## POL12 (DNA polymerase alpha subunit B), Saccharomyces cerevisiae

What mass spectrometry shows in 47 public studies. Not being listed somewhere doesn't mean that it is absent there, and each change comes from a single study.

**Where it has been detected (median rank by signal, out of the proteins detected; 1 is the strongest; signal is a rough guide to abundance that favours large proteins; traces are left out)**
• meiotic cells; rank 1500 of 2600 (1 study)
• cultured cells; rank 1900 of 3800 (38 studies, middle half 1600 to 2200)

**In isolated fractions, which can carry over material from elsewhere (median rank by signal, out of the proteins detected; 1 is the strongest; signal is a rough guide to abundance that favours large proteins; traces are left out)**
• cultured cells, chromatin; rank 420 of 4600 (1 study)
• cultured cells, 24,000 g pellet; rank 1000 of 3400 (1 study)
• cultured cells, 12,000 g pellet; rank 1000 of 3600 (1 study)

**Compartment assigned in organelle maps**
• nucleus; yeast cells

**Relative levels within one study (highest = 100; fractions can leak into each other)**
• fractions of cultured cells: 12,000 g pellet 100, 24,000 g pellet 97, 6,000 g pellet 92, 78,000 g pellet 74, down to cytosol 19

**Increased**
• 2 h recovery vs YPE growth, wild type — Saccharomyces cerevisiae cells — 1.6× (n=3)

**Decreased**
• 42 °C for 60 min vs 25 °C, wild type — Saccharomyces cerevisiae cells — 2.5× (n=3)
• prior heat shock vs no heat shock, 1 h glucose starvation — haploid Saccharomyces cerevisiae cells grown in SCD medium — 1.6× (n=4)
• prior heat shock vs no heat shock, 20 h glucose starvation — haploid Saccharomyces cerevisiae cells grown in SCD medium — 1.7× (n=4)

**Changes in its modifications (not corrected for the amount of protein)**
• S101 phosphorylation (P38121): rim15 deletion vs wild type, both treated with rapamycin for 1 h — Saccharomyces cerevisiae cells grown in synthetic dextrose complete medium — 2.2× lower (n=3)
• S101 phosphorylation (P38121): starvation vs exponential growth — Saccharomyces cerevisiae BY4741 cells — 9.9× lower (n=2)
• S126 phosphorylation (P38121): starvation vs exponential growth — Saccharomyces cerevisiae BY4741 cells — quantified only in Exponential (n=2)
• S81 phosphorylation (P38121): nocodazole mitotic arrest (90 min) vs early S-phase (30 min) after release from G1 — W303 Saccharomyces cerevisiae cells synchronized in G1 with alpha factor and released — 4.2× higher (n=3)
• S83 phosphorylation (P38121): nitrogen starvation vs exponential growth, wild type — Saccharomyces cerevisiae wild-type cells grown in synthetic dextrose complete medium — 1.6× lower (n=6)
• S97 phosphorylation (P38121): nitrogen starvation vs exponential growth, wild type — Saccharomyces cerevisiae wild-type cells grown in synthetic dextrose complete medium — 1.5× higher (n=6)
• T140 phosphorylation (P38121): nitrogen starvation vs exponential growth, wild type — Saccharomyces cerevisiae wild-type cells grown in synthetic dextrose complete medium — 1.7× lower (n=6)
• T153 phosphorylation (P38121): nitrogen starvation vs exponential growth, wild type — Saccharomyces cerevisiae wild-type cells grown in synthetic dextrose complete medium — 1.8× lower (n=6)
• T153 and/or S168 phosphorylation (P38121): starvation vs exponential growth — Saccharomyces cerevisiae BY4741 cells — quantified only in Exponential (n=2)
• T87 phosphorylation (P38121): nitrogen starvation vs exponential growth, wild type — Saccharomyces cerevisiae wild-type cells grown in synthetic dextrose complete medium — 1.7× lower (n=6)